Title: atpD (ATP synthase subunit beta) in Bacteroides thetaiotaomicron

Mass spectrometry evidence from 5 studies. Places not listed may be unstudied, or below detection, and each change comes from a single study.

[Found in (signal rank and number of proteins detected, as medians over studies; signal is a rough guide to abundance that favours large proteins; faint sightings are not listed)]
  cultured cells (Bacteroides thetaiotaomicron with Agathobacter rectalis) | rank 85 of 2000 (1 study)
  cultured cells | rank 180 of 1900 (4 studies, 66 to 400)

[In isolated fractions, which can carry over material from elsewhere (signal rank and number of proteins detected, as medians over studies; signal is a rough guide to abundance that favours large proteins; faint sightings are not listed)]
  cultured cells, membranes | rank 540 of 3200 (1 study)

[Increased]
  Bacteroides thetaiotaomicron VPI-5482 cultures in minimal medium; egg-white protein vs glucose as sole carbon source: 1.5-fold (n=3)
  Bacteroides thetaiotaomicron VPI-5482 cultures in minimal medium; mucin vs glucose as sole carbon source: 2.1-fold (n=3)
  Bacteroides thetaiotaomicron VPI-5482 cultures in minimal medium; soy protein vs glucose as sole carbon source: 2-fold (n=3)
  Bacteroides thetaiotaomicron VPI-5482 cultures in minimal medium; yeast protein vs glucose as sole carbon source: 2-fold (n=3)